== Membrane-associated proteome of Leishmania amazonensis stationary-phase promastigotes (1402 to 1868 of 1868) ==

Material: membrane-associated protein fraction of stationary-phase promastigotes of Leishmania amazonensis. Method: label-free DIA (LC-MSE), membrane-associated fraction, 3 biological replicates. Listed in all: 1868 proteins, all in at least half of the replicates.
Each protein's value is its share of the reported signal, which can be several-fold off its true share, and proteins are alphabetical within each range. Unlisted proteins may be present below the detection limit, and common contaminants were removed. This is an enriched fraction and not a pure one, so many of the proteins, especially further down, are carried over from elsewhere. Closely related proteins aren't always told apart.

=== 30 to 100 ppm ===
gene	name
LinJ.04.0960	adenylate kinase, putative
LinJ.06.0480	ATP-NAD kinase-like protein
LinJ.07.0360	phosphatidylglycerolphosphate synthase, mitochondrial, putative
LinJ.08.0380	hypothetical protein, conserved
LinJ.10.0560	glycerol-3-phosphate dehydrogenase
LinJ.10.1220	hypothetical protein, conserved
LinJ.11.1160	eukaryotic release factor 3, putative
LinJ.12.0490	glucose-6-phosphate isomerase
LinJ.14.0920	cysteine peptidase, Clan CA, family C2, putative
LinJ.14.1300	hypothetical protein, conserved
LinJ.16.0590	carbamoyl-phosphate synthase, putative
LinJ.16.0760	transaldolase, putative
LinJ.16.1050	Protein of unknown function (DUF3184), putative
LinJ.16.1060	Protein of unknown function (DUF3184), putative
LinJ.16.1340	diacylglycerol kinase, putative
LinJ.17.1080	Mak10 subunit, NatC N(alpha)-terminal acetyltransferase, putative
LinJ.18.0820	hypothetical protein, conserved
LinJ.18.1140	Ras-related protein Rab5A, putative
LinJ.18.1220	prolyl-tRNA synthetase, putative
LinJ.19.0250	C-terminal motor kinesin, putative
LinJ.19.1570	choline/Carnitine o-acyltransferase-like protein
LinJ.21.1480	Flagellum attachment zone protein 6
LinJ.22.1390	alanyl-tRNA synthetase, putative
LinJ.23.0720	kinesin-C
LinJ.24.0180	hypothetical protein, conserved
LinJ.24.0310	fumarate hydratase, putative
LinJ.24.2160	40S ribosomal protein S8, putative
LinJ.26.1180	DnaJ domain containing protein, putative
LinJ.27.1530	inner dynein arm I1 intermediate chain, axonemal
LinJ.27.1610	eukaryotic translation release factor, putative
LinJ.28.1850	proteasome regulatory non-ATP-ase subunit 2, putative
LinJ.28.3110	dynein heavy chain, putative
LinJ.29.1570	hypothetical protein, conserved
LinJ.29.2740	Present in the outer mitochondrial membrane proteome 24
LinJ.30.3100	kinesin, putative
LinJ.31.1660	3-ketoacyl-CoA thiolase-like protein, putative
LinJ.32.3060	ubiquitin hydrolase, putative
LinJ.33.2590	Flagellum attachment zone protein 12
LinJ.34.3300	peroxisome biosynthesis protein-like protein
LinJ.34.4180	cell differentiation protein-like protein
LinJ.35.0030	pyruvate kinase
LinJ.35.2240	RNA-binding protein, putative
LinJ.35.2330	hypothetical protein, conserved
LinJ.35.4420	PGAP1-like protein, putative
LinJ.35.4920	Mitochondrial import receptor subunit ATOM40, putative
LinJ.35.5360	polyadenylate-binding protein 1
LinJ.36.1940	Ribosomal protein S5, C-terminal domain containing protein, putative
LinJ.36.4380	oxidoreductase, putative
LinJ.36.5940	hypothetical protein, conserved
LinJ.36.7300	hypothetical protein, conserved
LmxM.01.0140	hypothetical protein
LmxM.02.0700	hypothetical protein, conserved
LmxM.03.0380	GPR1/FUN34/yaaH family, putative
LmxM.04.0450	cysteine peptidase, Clan CA, family C2, putative
LmxM.05.0750	Flavodoxin/Radical SAM superfamily/Wyosine base formation, putative
LmxM.05.0980	NADH-ubiquinone oxidoreductase, mitochondrial, putative
LmxM.06.0270	hypothetical protein, conserved
LmxM.07.0640	eukaryotic translation initiation factor 3 subunit h
LmxM.07.0710	centrin, putative
LmxM.07.0930	hypothetical protein, conserved
LmxM.08.0230	ABC1 family, putative
LmxM.08_29.0430	hypothetical protein, conserved
LmxM.08_29.1470	hypothetical protein, conserved
LmxM.08_29.1660	hypothetical protein, conserved
LmxM.08_29.1980	hypothetical protein, conserved
LmxM.08_29.2210	leucine-rich repeat-containing protein
LmxM.09.0610	Glucosidase II beta subunit-like, putative
LmxM.09.1040	phospholipid:diacylglycerol acyltransferase, putative
LmxM.09.1140	hypothetical protein, conserved
LmxM.10.0090	dehydrogenase-like protein
LmxM.10.0405	GP63, leishmanolysin
LmxM.10.0620	FLA1-binding protein
LmxM.10.1240	Protein of unknown function (DUF1861), putative
LmxM.11.0660a	protein associated with differentiation 4, putative
LmxM.11.0870	kinesin, putative
LmxM.13.0500	ATP-dependent RNA helicase, putative
LmxM.13.0540	hypothetical protein, conserved
LmxM.13.1150	hypothetical protein, conserved
LmxM.14.0210	Domain of unknown function (DUF4201), putative
LmxM.14.1380	hypothetical protein, unknown function
LmxM.15.0440b	hypothetical protein
LmxM.15.0810	peroxisomal membrane protein (Pex16), putative
LmxM.16.0150	hypothetical protein, conserved
LmxM.16.0260	Ankyrin repeats (many copies)/Alpha/beta hydrolase family, putative
LmxM.16.0890	Nucleolar protein,Nop52, putative
LmxM.16.0900	hypothetical protein, conserved
LmxM.16.1190	Domain of unknown function DUF221, putative
LmxM.17.0191	receptor-type adenylate cyclase a
LmxM.17.0380	Qa-SNARE protein, putative
LmxM.17.0840	hypothetical protein, conserved
LmxM.17.1330	hypothetical protein, conserved
LmxM.18.0020	diphosphomevalonate decarboxylase, putative
LmxM.18.0130	Domain of unknown function DUF21, putative
LmxM.18.0910	hypothetical protein, conserved
LmxM.18.1220	prolyl-tRNA synthetase, putative,bifunctional aminoacyl-tRNA synthetase, putative
LmxM.18.1560	hypothetical protein, conserved
LmxM.19.0150	mitogen-activated protein kinase kinase kinase, putative
LmxM.19.0230	Complex 1 protein (LYR family), putative
LmxM.19.0400	Vesicle-trafficking protein SEC22, putative
LmxM.19.0700	kinesin, putative
LmxM.19.1250	peroxisome assembly protein, putative
LmxM.20.0040	hypothetical protein, conserved
LmxM.21.0390	hypothetical protein, conserved
LmxM.21.0490	DnaJ protein, putative
LmxM.21.0720	hypothetical protein, conserved
LmxM.21.0750	hypothetical protein, conserved
LmxM.21.0920	histone H2A, putative
LmxM.22.0380	Nucleoporin NUP132
LmxM.22.1160	hypothetical protein, conserved
LmxM.24.0420	ubiquitin carboxyl-terminal hydrolase, putative,cysteine peptidase, Clan CA, family C12, putative
LmxM.24.1440	HpcH/HpaI aldolase/citrate lyase family, putative
LmxM.25.0960	tubulin gamma chain
LmxM.25.1920	hypothetical protein, conserved
LmxM.26.0280	hypothetical protein, conserved
LmxM.27.0700	hypothetical protein, conserved
LmxM.27.1130	intraflagellar transport protein 88, putative
LmxM.27.1300	KH domain containing protein, putative
LmxM.27.1550	DNA-directed RNA polymerase II-like protein
LmxM.27.2170	hypothetical protein, conserved
LmxM.28.0470	hypothetical protein, conserved
LmxM.28.0510	hypothetical protein, conserved
LmxM.28.1230	SMP-30/Gluconolaconase/LRE-like region, putative
LmxM.28.1380	haloacid dehalogenase-like hydrolase-like protein
LmxM.28.1820	Replication factor A protein 1
LmxM.28.1890	hypothetical protein, conserved
LmxM.28.2310	Eukaryotic translation initiation factor 3 subunit E
LmxM.28.2540	hypothetical protein, conserved
LmxM.28.2620	Coatomer subunit gamma
LmxM.29.0170	Rubisco LSMT substrate-binding, putative
LmxM.29.0630	histidyl-tRNA synthetase, putative
LmxM.29.1030	DNAj-like protein
LmxM.29.1050	mitochondrial carrier protein-like protein
LmxM.29.2360	zinc-finger protein, conserved
LmxM.29.2460	heat shock 70-related protein 1, mitochondrial precursor, putative
LmxM.29.3040	eukaryotic translation initiation factor 3 subunit d
LmxM.29.3420	T-complex protein 11, putative
LmxM.29.3640	Component of motile flagella protein 46
LmxM.29.3680	hypothetical protein, conserved
LmxM.30.0130	hypothetical protein, unknown function
LmxM.30.0540	ATP-binding cassette protein subfamily D, member 2, putative
LmxM.30.1180	hypothetical protein, unknown function
LmxM.30.1570	cytochrome c oxidase VIII (COX VIII), putative
LmxM.30.1720	Cullin protein neddylation domain containing protein, putative
LmxM.30.2050	CRAL/TRIO domain containing protein, putative
LmxM.30.2590	TerD domain containing protein, putative
LmxM.31.0350	hypothetical protein, conserved
LmxM.31.0920	vacuolar proton-ATPase-like protein, putative
LmxM.31.1210	pentatricopeptide repeat domain containing protein, putative
LmxM.31.1360	RNA capping enzyme, cytoplasmic
LmxM.31.1730	coatomer subunit epsilon
LmxM.31.2050	hypothetical protein, unknown function
LmxM.31.2060	ABC transporter-like protein
LmxM.31.2670	kinteoplast poly(A) polymerase complex 1 subunit, putative
LmxM.31.2730	hypothetical protein, conserved
LmxM.31.2980	ATP binding protein-like protein
LmxM.32.0140	Ankyrin repeats (3 copies), putative
LmxM.32.0560	tRNA-splicing ligase RtcB, putative
LmxM.32.0650	hypothetical protein, conserved
LmxM.32.0680	sterol C-24 reductase, putative
LmxM.32.1870	nucleolar GTP-binding protein, putative
LmxM.32.1930	phosphoribosylpyrophosphate synthetase, putative
LmxM.32.3170	hypothetical protein, conserved
LmxM.33.0120	adenylate kinase b, putative
LmxM.33.0550	Cysteine leucine rich protein
LmxM.33.0610	enoyl-
LmxM.33.2240	Glycosyl hydrolase family 65 central catalytic domain/Glycosyl hydrolase family 65, C-terminal domain containing protein, putative
LmxM.33.3430	cleavage and polyadenylation specificity factor, putative
LmxM.33.4550	cell differentiation protein-like protein
LmxM.34.0690	Tetratricopeptide repeat, putative
LmxM.34.1600	Nucleoporin NUP82
LmxM.34.2020	hypothetical protein, conserved
LmxM.34.2210	kinetoplastid membrane protein-11
LmxM.34.3370	hypothetical protein, conserved
LmxM.34.4110	HD domain containing protein, putative
LmxM.34.4230	hypothetical protein, conserved
LmxM.36.1950	DNA mismatch repair protein MSH6, putative
LmxM.36.2250	developmentally regulated GTP-binding protein 1, putative
LmxM.36.2790	Flagellar Member 1
LmxM.36.3890	hypothetical protein, conserved
LmxM.36.4551	myosin heavy chain kinase a-like protein
LmxM.36.5170	vacuolar protein sorting-associated protein-like protein
LmxM.36.5650	hypothetical protein, conserved
LmxM.36.6670	cytochrome b5-like Heme/Steroid binding domain containing protein, putative

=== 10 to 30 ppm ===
gene_name	name
LinJ.01.0050	carboxylase, putative
LinJ.05.0680	sre-2/carboxylate carrier-like protein
LinJ.06.0120	cyclophilin 2
LinJ.08.0420	WD domain, G-beta repeat, putative
LinJ.09.0900	ras family protein-like protein
LinJ.10.0530	metallo-peptidase, Clan MA(M), Family M8
LinJ.11.0100	seryl-tRNA synthetase
LinJ.11.0240	proteasome alpha 7 subunit, putative
LinJ.11.0260	hypothetical protein, conserved
LinJ.11.1030	hypothetical protein, conserved
LinJ.12.0580	alanine aminotransferase
LinJ.13.0370	TATA element modulatory factor 1 TATA binding, putative
LinJ.13.1360	squalene monooxygenase-like protein
LinJ.14.0990	tc40 antigen-like
LinJ.14.1050	ADP/ATP mitochondrial carrier-like protein
LinJ.14.1140	protein kinase, putative
LinJ.14.1420	delta-4 fatty acid desaturase, putative
LinJ.16.0240	protein tyrosine phosphatase-like protein
LinJ.16.1630	endoplasmic reticulum oxidoreductin, putative
LinJ.17.1120	glycosyltransferase (GlcNAc), putative
LinJ.18.0270	glycogen synthase kinase 3
LinJ.18.1180	hypothetical protein, conserved
LinJ.18.1450	hypothetical protein, conserved
LinJ.19.1150	hypothetical protein, conserved
LinJ.20.0820	vesicular-fusion protein nsf, putative
LinJ.21.1190	Programmed cell death protein 2, C-terminal putative domain containing protein, putative
LinJ.21.1220	intraflagellar transport protein 172, putative
LinJ.21.1830	hypothetical protein, conserved
LinJ.21.1980	mitochondrial RNA binding complex 1 subunit, putative
LinJ.22.0650	hypothetical protein, conserved
LinJ.22.1310	i/6 autoantigen-like protein
LinJ.22.1330	Mitochondrial glycoprotein, putative
LinJ.23.0240	ATP-binding cassette protein subfamily C, member 2, putative
LinJ.23.1400	coronin
LinJ.23.1460	T-complex protein 1, gamma subunit, putative
LinJ.24.0530	DNAJ domain protein, putative
LinJ.24.0850	mitochondrial edited mRNA stability factor 1
LinJ.24.1770	hypothetical protein, conserved
LinJ.25.0170	cleavage and polyadenylation specificity factor, putative
LinJ.25.1160	aldehyde dehydrogenase, mitochondrial precursor
LinJ.25.2300	parkin co-regulated protein, putative
LinJ.27.1300	60S acidic ribosomal protein P0, putative
LinJ.28.1210	WD domain, G-beta repeat, putative
LinJ.29.0140	DNA-directed RNA polymerase II subunit 3, putative
LinJ.29.1680	metallo-peptidase, Clan MH, Family M18
LinJ.30.2470	heat shock 70-related protein 1, mitochondrial precursor, putative
LinJ.31.0010	5-methyltetrahydropteroyltriglutamate-homocysteine S-methyltransferase, putative
LinJ.31.0780	hypothetical protein, unknown function
LinJ.31.1220	cytochrome b5-like Heme/Steroid binding domain containing protein, putative
LinJ.32.0340	hypothetical protein, unknown function
LinJ.32.3470	chaperonin alpha subunit, putative
LinJ.32.3510	dihydrolipoamide dehydrogenase, putative
LinJ.33.0350	heat shock protein 83-1
LinJ.33.0820	hypothetical protein, conserved
LinJ.33.1260	ATPase family associated with various cellular activities (AAA), putative
LinJ.33.3360	beta prime cop protein, putative
LinJ.34.2000	Glycosyl hydrolase family 65 central catalytic domain/Glycosyl hydrolase family 65, C-terminal domain containing protein, putative
LinJ.34.3850	hypothetical protein, conserved
LinJ.35.1170	oligosaccharyl transferase subunit, putative
LinJ.35.2080	calcium motive p-type ATPase, putative
LinJ.35.3070	phospholipase A1, putative
LinJ.35.3150	ATP-dependent RNA helicase, putative
LinJ.35.4320	3-demethylubiquinone-9 3-methyltransferase, putative
LinJ.36.3440	Enoyl-CoA hydratase/isomerase family/2-enoyl-CoA Hydratase C-terminal region, putative
LinJ.36.4680	hypothetical protein, conserved
LinJ.36.5330	hypothetical protein, conserved
LinJ.36.6660	rib72 protein-like protein
LinJ.36.7280	protein disulfide isomerase 2
LmxM.01.0380	Dyggve-Melchior-Clausen syndrome protein, putative
LmxM.04.0580	spermidine synthase, putative
LmxM.04.1090	hypothetical protein, conserved
LmxM.04.1130	cytochrome c oxidase assembly factor, putative
LmxM.05.0390	protein kinase, putative
LmxM.06.0340	serine peptidase, clan SC, family S9A-like protein
LmxM.06.0490	hypothetical protein, conserved
LmxM.06.0680	hypothetical protein, conserved
LmxM.07.0490	hypothetical protein, conserved
LmxM.07.1010	Domain of unknown function DUF59, putative
LmxM.08.0370	hypothetical protein, conserved
LmxM.08.0640	Amastin surface glycoprotein, putative
LmxM.08.1230	beta tubulin
LmxM.08_29.0020	transcription factor-like protein
LmxM.08_29.0380	Domain of unknown function (DUF3451), putative
LmxM.08_29.1240	Hsp70 protein/TPR repeat, putative
LmxM.08_29.1820	hypothetical protein, conserved
LmxM.09.1315	hypothetical protein
LmxM.10.0380	hypothetical protein
LmxM.10.0950	translation initiation factor eif-2b beta subunit, putative
LmxM.10.1090	hypothetical protein, conserved
LmxM.11.0490	tetratricopeptide repeat (TPR) protein
LmxM.12.0450	hypothetical protein, unknown function
LmxM.12.1130	NADH:flavin oxidoreductase/NADH oxidase, putative
LmxM.13.0110	SURF1 family, putative
LmxM.13.0260	N-acetyltransferase subunit ARD1, putative
LmxM.13.0780	protein kinase, putative
LmxM.14.0260	von Willebrand factor type A domain containing protein, putative
LmxM.15.1340	hypothetical protein, conserved
LmxM.15.1350	hypothetical protein, conserved
LmxM.16.0190	Las1-like, putative
LmxM.16.1005	Protein of unknown function (DUF3184), putative
LmxM.16.1015	Protein of unknown function (DUF3184), putative
LmxM.17.0480	Phenazine biosynthesis-like protein, putative
LmxM.18.0210	Activator of Hsp90 ATPase, N-terminal/Activator of Hsp90 ATPase homolog 1-like protein, putative
LmxM.18.1300	mitochondrial carrier protein, putative
LmxM.18.1640	hypothetical protein, conserved
LmxM.19.0060	40S ribosomal protein S2
LmxM.19.0630	histone H3 variant V
LmxM.19.0800	ABC transporter, putative
LmxM.19.1540	choline/Carnitine o-acyltransferase-like protein
LmxM.20.1270	Domain of unknown function (DUF1935), putative
LmxM.20.1670	ribosome biogenesis protein, putative
LmxM.21.0030	hypothetical protein, conserved
LmxM.21.0790	ras-related protein Rab21, putative
LmxM.21.0940	hypothetical protein, conserved
LmxM.21.1440	cytochrome b5-like Heme/Steroid binding domain containing protein, putative
LmxM.22.0270	Tim10/DDP family zinc finger, putative
LmxM.22.1630	ccr4-not transcription complex subunit
LmxM.23.0360	NADP-dependent alcohol dehydrogenase, putative
LmxM.23.0540	acetyl-CoA synthetase, putative
LmxM.24.0940	Archaic Translocase of outer membrane 14 kDa subunit, putative
LmxM.24.1700	hypothetical protein, conserved
LmxM.25.1170	ATP synthase subunit beta, mitochondrial, putative
LmxM.26.0690	Qc-SNARE protein, putative
LmxM.26.0830	aspartate--ammonia ligase, putative
LmxM.26.1000	glucosidase II beta subunit-like protein, putative
LmxM.26.1140	hypothetical protein, conserved
LmxM.26.1860	Present in the outer mitochondrial membrane proteome 2
LmxM.27.0680	amino acid permease, putative
LmxM.27.0910	Pep3/Vps18/deep orange family/Region in Clathrin and VPS, putative
LmxM.27.2010	hypothetical protein, conserved
LmxM.27.2220	ribosomal protein L11, putative
LmxM.28.2520	R3H domain containing protein, putative
LmxM.28.2820	heat shock protein 70, putative
LmxM.28.2960	U5 snRNP-specific 40 kDa protein, putative
LmxM.29.0140	Yip1 domain containing protein, putative
LmxM.29.0150	Leucine-rich repeat, ribonuclease inhibitor subtype domain-containing protein
LmxM.29.0370	mitogen-activated protein kinase, putative
LmxM.29.0590	Bardet-Biedl syndrome 2 protein
LmxM.29.0890	adenosine kinase-like protein
LmxM.29.1205	small nuclear ribonucleoprotein polypeptide e, putative
LmxM.29.2090	alcohol dehydrogenase, putative
LmxM.29.3530	thiosulfate sulfurtransferase, mitochondrial, putative
LmxM.30.0390	Calpain-like protein 2
LmxM.30.0550	hypothetical protein, conserved
LmxM.30.1010	hypothetical protein, conserved
LmxM.30.1670	hypothetical protein, conserved
LmxM.30.2020	succinyl-diaminopimelate desuccinylase-like protein
LmxM.31.0010	hypothetical protein, conserved
LmxM.31.2350	Nucleoporin NUP53a
LmxM.31.2490	hypothetical protein, conserved
LmxM.31.3030	chaperone protein DnaJ, putative
LmxM.31.3180	mitochondrial RNA binding protein, putative
LmxM.32.1460partial	RNA recognition motif. (a.k.a. RRM, RBD, or RNP domain), putative
LmxM.32.1620	hypothetical protein, conserved
LmxM.32.2720	beta-ketoacyl synthase family protein, putative
LmxM.32.2835	hypothetical protein
LmxM.33.0250	hypothetical protein, conserved
LmxM.33.0490	importin beta-1 subunit, putative
LmxM.33.1030	EF-hand domain pair, putative
LmxM.33.1430	tyrosine phosphatase isoform, putative
LmxM.33.3030	Retinal Maintenance, putative
LmxM.33.3070	hypothetical protein, conserved
LmxM.33.3970	AP-1 adapter complex gamma subunit, putative
LmxM.34.0290	hypothetical protein, conserved
LmxM.34.0880	hypothetical protein, conserved
LmxM.34.3380	poly A polymerase regulatory subunit, putative
LmxM.34.3400	LEM3 (ligand-effect modulator 3) family / CDC50 family, putative
LmxM.34.4470	Co-chaperone protein P23
LmxM.36.1160	AmmeMemoRadiSam system protein B, putative
LmxM.36.1220	hypothetical protein, conserved
LmxM.36.2910	hypothetical protein, conserved
LmxM.36.3235	hypothetical protein, conserved
LmxM.36.3410	short chain dehydrogenase-like protein
LmxM.36.4950	2OG-Fe(II) oxygenase superfamily, putative
LmxM.36.5050	hypothetical protein, conserved
LmxM.36.5380	NADH dehydrogenase, putative
LmxM.36.5910	2,3-diketo-5-methylthio-1-phosphopentane phosphatase, putative
LmxM.36.6490	ubiquitin fusion degradation protein, putative
LmxM.36.6710	replication factor C subunit 3, putative
LmxM.36.6810	Thioesterase superfamily, putative

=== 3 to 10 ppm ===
gene	protein
LinJ.10.0380	folate/biopterin transporter, putative
LinJ.10.0510	metallo-peptidase, Clan MA(M), Family M8
LinJ.10.1390	Protein of unknown function (DUF1861), putative
LinJ.11.1240	ATP-binding cassette protein subfamily A, member 4, putative
LinJ.13.0080	mitochondrial DNA polymerase I protein B, putative
LinJ.14.1540	cytoskeleton associated protein, putative
LinJ.15.0560	hypothetical protein, conserved
LinJ.16.1040	Protein of unknown function (DUF3184), putative
LinJ.17.0230	hypothetical protein, conserved
LinJ.18.0010	kinetoplast polyadenylation/uridylation factor 1
LinJ.18.1350	heat shock protein 110, putative
LinJ.21.0240	CHAT domain containing protein, putative
LinJ.21.0300	hexokinase
LinJ.22.0690	Protein of unknown function (DUF3184), putative
LinJ.27.0740	2-oxoglutarate dehydrogenase subunit, putative
LinJ.27.0930	cysteine desulfurase, putative
LinJ.29.2790	3',5'-cyclic nucleotide phosphodiesterase, putative
LinJ.33.2680	isocitrate dehydrogenase, putative
LinJ.34.0010	short chain dehydrogenase, putative
LinJ.34.0400	hypothetical protein, unknown function
LinJ.34.1960	thioredoxin, putative
LinJ.35.0700	Tetratricopeptide repeat, putative
LinJ.35.3110	ubiquitin-activating enzyme E1, putative
LinJ.35.3930	calmodulin-like protein
LinJ.35.4120	Regulatory subunit of type II PKA R-subunit, putative
LinJ.36.1420	Valosin-containing protein, putative
LinJ.36.2720	membrane-bound acid phosphatase 2, putative
LinJ.36.2970	pre-mRNA splicing factor ATP-dependent RNA helicase, putative
LmxM.04.0930	hypothetical protein
LmxM.05.0280	protein tyrosine phosphatase, putative
LmxM.05.1140	V-type proton ATPase subunit D, putative
LmxM.07.0475	hypothetical protein, conserved
LmxM.08.0290	iron superoxide dismutase A, mitochondrial
LmxM.08.0430	hypothetical protein, conserved
LmxM.08_29.0750	U3 small nucleolar ribonucleoprotein protein MPP10, putative
LmxM.09.1220	AAA family ATPase, putative
LmxM.10.0390	GP63, leishmanolysin
LmxM.10.0420	dihydroxyacetone kinase 1-like protein
LmxM.10.0820	hypothetical protein, conserved
LmxM.11.0590	3-methylcrotonoyl-CoA carboxylase beta subunit, putative
LmxM.11.1080	zinc finger domain protein, putative
LmxM.13.1190	adenylosuccinate synthetase, putative
LmxM.15.0040	Possible lysine decarboxylase, putative
LmxM.15.1330	actin-like protein, putative
LmxM.15.1420	mismatch repair protein MSH3, putative
LmxM.15.1440	glutaminyl-tRNA synthetase, putative
LmxM.20.0180	hypothetical protein, conserved
LmxM.22.0180	hypothetical protein, conserved
LmxM.22.0260	translocon-associated protein (TRAP), alpha subunit, putative
LmxM.24.0330	Mitochondrial small ribosomal subunit Rsm22, putative
LmxM.25.1080	hypothetical protein, conserved
LmxM.25.1270	hypothetical protein, conserved
LmxM.26.0550	galactofuranosyltransferase lpg1-like protein
LmxM.27.0190	proteasome alpha 7 subunit, putative
LmxM.27.0470	ABC transporter, putative
LmxM.27.1750	dynein heavy chain, putative
LmxM.27.2060	hypothetical protein, conserved
LmxM.28.0250	NADH-ubiquinone oxidoreductase complex I, 21 kDa subunit, putative
LmxM.28.0370	hypothetical protein, unknown function
LmxM.28.2290	Translation initiation factor eIF-2B subunit epsilon, putative
LmxM.28.2445	Putative serine esterase (DUF676), putative
LmxM.29.0430	quiescin sulfhydryl oxidase, putative
LmxM.29.0480	bystin, putative
LmxM.29.2820	chaperonin HSP60/CNP60, putative
LmxM.30.1130	amidohydrolase, putative
LmxM.30.1140	monoglyceride lipase, putative
LmxM.30.1550	Mitochondrial ribosomal protein L51 / S25 / CI-B8 domain containing protein, putative
LmxM.31.2000	TLR4 regulator and MIR-interacting MSAP, putative
LmxM.32.2560	Unc104-like kinesin, putative
LmxM.34.3110	Present in the outer mitochondrial membrane proteome 7
LmxM.34.4320	HAD hydrolase, TIGR01456 family/HAD hydrolase, family IIA, putative
LmxM.36.0250	eukaryotic translation initiation factor 3 subunit l
LmxM.36.1120	hypothetical protein, conserved
LmxM.36.1760	aldehyde dehydrogenase, putative
LmxM.36.4260	hypothetical protein, conserved

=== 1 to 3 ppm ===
symbol	protein_name
LinJ.01.0590	tricarboxylate carrier, putative
LinJ.02.0310	UAA transporter family, putative
LinJ.06.0980	glucosamine-fructose-6-phosphate aminotransferase, putative
LinJ.16.1550	kinesin, putative
LinJ.19.1620	metallo-peptidase, Clan MA(E), Family M41
LinJ.21.1180	hypothetical protein, conserved
LinJ.24.2200	3-hydroxy-3-methylglutaryl-CoA synthase, putative
LinJ.24.2270	Trypanosome basal body component protein
LinJ.29.0290	D-lactate dehydrogenase-like protein
LinJ.32.0020	nuclear segregation protein, putative
LinJ.32.0760	hypothetical protein, conserved
LinJ.36.2930	Flagellar Member 1
LmxM.05.0490	hypothetical protein, conserved
LmxM.06.1090	hypothetical protein, conserved
LmxM.21.0910	Aminoacyl-tRNA editing domain containing protein, putative
LmxM.25.1660	hypothetical protein, conserved
LmxM.31.0380	hypothetical protein, conserved
LmxM.32.0700	hypothetical protein, conserved
LmxM.34.2440	Fumarylacetoacetate (FAA) hydrolase family, putative
LmxM.36.0890	eukaryotic translation initiation factor 6 (eIF-6), putative

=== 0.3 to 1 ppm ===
gene_name	description
LinJ.18.0090	alpha glucosidase II subunit, putative
LmxM.17.1220	histone H2B
LmxM.24.2160	Glycerophosphoryl diester phosphodiesterase family, putative
LmxM.26.0840	hypothetical protein, conserved
LmxM.30.1270	p-glycoprotein e
LmxM.30.2940	farnesyltransferase, putative

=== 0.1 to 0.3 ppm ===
gene_name	protein_name
LinJ.25.2450	AGC essential kinase 1
LinJ.32.1000	Staphylococcal nuclease homologue/Tudor domain containing protein, putative
LmxM.32.1670	GlcNAc-PI synthesis protein